PTPRT – Receptor-type tyrosine-protein phosphatase T in Homo sapiens

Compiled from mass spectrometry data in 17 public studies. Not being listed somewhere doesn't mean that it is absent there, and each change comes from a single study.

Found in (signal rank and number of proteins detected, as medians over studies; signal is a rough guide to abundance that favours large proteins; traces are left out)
iPSC-derived cortical neurons [rank 1200 of 4600 (1 study)]
prefrontal cortex [rank 2000 of 8500 (1 study)]
cerebrospinal fluid [rank 1000 of 1600 (2 studies, 960 to 1100)]
perirhinal cortex [rank 1900 of 4900 (1 study)]
frontal cortex [rank 2000 of 5500 (2 studies, 400 to 3600)]
entorhinal cortex [rank 2300 of 4800 (1 study)]
sensorimotor cortex [rank 1900 of 3200 (1 study)]
COR-L24 cells [rank 3300 of 8500 (1 study)]
middle temporal gyrus [rank 2100 of 3200 (1 study)]
white matter [rank 3300 of 6900 (1 study)]
temporal cortex [rank 3000 of 4800 (2 studies, 2600 to 3300)]
cerebral cortex [rank 3600 of 6100 (2 studies, 3400 to 3800)]
CA1 region of hippocampus [rank 3300 of 5300 (1 study)]
hippocampus [rank 3700 of 5300 (1 study)]

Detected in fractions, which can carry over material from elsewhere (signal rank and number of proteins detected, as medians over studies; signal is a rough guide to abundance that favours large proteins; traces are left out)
angular gyrus, sarkosyl-insoluble fraction [rank 820 of 7500 (1 study)]

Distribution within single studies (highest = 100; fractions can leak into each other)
COR-L24 cells 100

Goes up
cortical organoids (IDMA medium) vs undifferentiated iPSCs — 10-week cortical organoids differentiated from human induced pluripotent stem cells vs human induced pluripotent stem cells (UCLiOO017-A-1 line) — quantified only in IDMA organoid (n=3)

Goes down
H1N1 (MOI 5, 5 days) vs mock infection — human iPSC-derived (KOLF2.1J) neurons differentiated for 21 days — 2.1× (n=3)

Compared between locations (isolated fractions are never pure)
isolated cerebral vessels vs bulk cortical tissue — cortical brain tissue of healthy adult humans — 3.1× higher (n=4)